**Muscular LMNA-interacting protein (Mlip), Mus musculus**

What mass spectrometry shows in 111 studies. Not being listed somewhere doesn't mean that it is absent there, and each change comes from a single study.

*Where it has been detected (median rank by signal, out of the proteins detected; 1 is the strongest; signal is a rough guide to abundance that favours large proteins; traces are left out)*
  muscle: #600 of 3500 (1 study)
  left ventricle: #860 of 4700 (6 studies, 680 to 1200)
  right ventricle: #890 of 4800 (4 studies, 680 to 1000)
  right atrium: #1000 of 5500 (2 studies, 850 to 1200)
  left atrium: #1000 of 5300 (2 studies, 860 to 1200)
  muscle-tendon junction: #830 of 3400 (1 study)
  cardiomyocytes: #1100 of 5800 (2 studies, 680 to 1500)
  heart: #910 of 3600 (31 studies, middle half 660 to 1300)
  soleus muscle: #1100 of 4500 (6 studies, 470 to 1700)
  sciatic nerve: #1400 of 6700 (4 studies, 720 to 1700)
  skeletal muscle: #1100 of 3700 (12 studies, middle half 860 to 1500)
  heart left ventricle: #940 of 2900 (5 studies, 700 to 1500)
  heart infarct border zone: #1000 of 2900 (1 study)
  tibialis anterior muscle: #1000 of 2500 (2 studies, 840 to 1200)
  stomach: #1900 of 7700 (1 study)
  gastrocnemius muscle: #1400 of 3400 (5 studies, 1100 to 1500)
  rectus femoris muscle: #1300 of 2700 (1 study)
  quadriceps muscle: #1400 of 3100 (3 studies, 900 to 1600)
  flexor digitorum brevis muscle: #1200 of 1700 (1 study)
  diaphragm: #2300 of 6100 (1 study)
  primary neurons: #2900 of 9200 (1 study)
  cardiac outflow tract: #2400 of 6200 (1 study)
  triceps brachii muscle: #1400 of 2000 (1 study)
  peripheral nerve: #2000 of 2900 (1 study)
  dorsal root ganglion: #3500 of 8800 (2 studies, 3200 to 3900)
  dentate gyrus: #2600 of 4700 (1 study)
  hippocampus: #3200 of 6600 (9 studies, middle half 2900 to 4600)
  cortical neurons: #3900 of 8600 (1 study)
  cortex: #3500 of 6700 (1 study)
  cerebral cortex: #3600 of 6800 (5 studies, 1500 to 4300)
  frontal cortex: #3300 of 5400 (2 studies, 2400 to 4100)
  prefrontal cortex: #3600 of 6300 (2 studies, 3500 to 3600)
  brain: #4000 of 7400 (7 studies, 2900 to 5300)
  spinal cord: #3900 of 6900 (1 study)
  thoracic aorta: #5100 of 7900 (1 study)
  lung: #6200 of 9700 (1 study)

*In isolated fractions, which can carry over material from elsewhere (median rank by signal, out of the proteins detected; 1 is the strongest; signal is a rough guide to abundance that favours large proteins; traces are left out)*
  kidney, nuclear extract: #870 of 7200 (1 study)
  lung, nuclear extract: #1800 of 7400 (1 study)

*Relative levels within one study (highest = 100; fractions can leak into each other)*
  heart 100, skeletal muscle 66, brain 13
  sciatic nerve 100, dorsal root ganglion 27

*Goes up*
  brain of C57BL/6J mice; 4 weeks vs 1 week of age: 2.6x (n=9)
  allograft tumors of mouse melanoma cells grown in C57BL/6 mice; Ndufs4 knockout vs non-targeting control: 4.3x (n=4)

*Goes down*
  primary cortical neurons cultured from E16.5 C57BL/6 mouse embryos; NMDA-induced chemical LTD vs untreated: 1.7x (n=4)
  sciatic nerve of 4-week-old male mice; spared nerve injury vs sham surgery, 14 days after: 1.7x (n=6)

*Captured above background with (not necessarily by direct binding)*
  streptavidin pull-downs from somatosensory cortex of Tlx3-Cre mice (layer 5 IT neurons); PSD-targeted TurboID vs no TurboID: quantified only in Tlx3 PSD (n=2)
  streptavidin pull-downs from somatosensory cortex of Sim1-Cre mice (layer 5 PT neurons); PSD-targeted TurboID vs no TurboID: quantified only in Sim1 PSD (n=2)
  streptavidin pull-downs from sternocleidomastoid muscle of biotin-injected mice; neurofascin-155-TurboID proximity labelling vs no-TurboID control: quantified only in Nfasc-TurboID (n=2)

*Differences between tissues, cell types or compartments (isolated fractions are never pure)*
  Mus musculus; dorsal spinal cord vs dorsal root ganglia: quantified only in DRG (n=6)
  Mus musculus nuclear extract; kidney vs liver, ZT10: 2.6x lower (n=3)
  heart tissue of mice; left atrium vs left ventricle: 1.6x lower (n=3)
  Mus musculus nuclear extract; lung vs liver, ZT7: 6.1x lower (n=3)
  Mus musculus nuclear extract; lung vs liver, ZT10: 1.9x lower (n=3)
  soleus muscle of mice, dissected into parts; tendon vs central muscle: 7.2x lower (n=4)
  soleus muscle of mice, dissected into parts; tendon vs muscle-tendon junction: 5.6x lower (n=4)

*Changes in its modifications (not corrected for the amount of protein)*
  S129 phosphorylation (Q5FW52): hearts of 15-week-old male FVB mice; ErbB2 knock-in with ERRα knockout vs wild type: 1.8x higher (n=5)
  S17 phosphorylation (Q5FW52): hippocampus of adult male C57BL/6N mice; pilocarpine-induced status epilepticus vs mock treatment, both 4 h after, diazepam given to both: 1.4x higher (n=4)
  S61 phosphorylation (Q5FW52): hippocampus of adult male C57BL/6N mice; pilocarpine-induced status epilepticus vs mock treatment, both 4 h after, diazepam given to both: 1.4x higher (n=4)
  T437 phosphorylation (Q5FW52): hippocampus of adult male C57BL/6N mice; pilocarpine-induced status epilepticus vs mock treatment, both 4 h after, diazepam given to both: 1.3x lower (n=4)
  T551 phosphorylation (Q5FW52): cultured hippocampal neurons from mouse embryos (DIV21); high KCl (56 mM, 5 min) vs low KCl (5.6 mM, 5 min): 2.9x lower (n=4)